# Os12g0235800 – argininosuccinate synthase, Oryza sativa

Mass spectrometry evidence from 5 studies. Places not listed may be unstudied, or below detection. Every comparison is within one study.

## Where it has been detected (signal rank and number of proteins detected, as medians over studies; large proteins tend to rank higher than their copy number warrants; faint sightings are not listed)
  seed  rank 210 of 6000 (1 study)
  seedling  rank 400 of 4200 (1 study)
  leaf  rank 760 of 7800 (3 studies, 300 to 780)

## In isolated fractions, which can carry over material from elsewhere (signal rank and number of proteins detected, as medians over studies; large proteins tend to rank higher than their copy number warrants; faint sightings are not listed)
  mature grain, starch granules  rank 190 of 1200 (1 study)

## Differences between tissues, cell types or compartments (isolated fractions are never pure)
  Oryza sativa; seed vs leaf: 2.2x higher (n=3)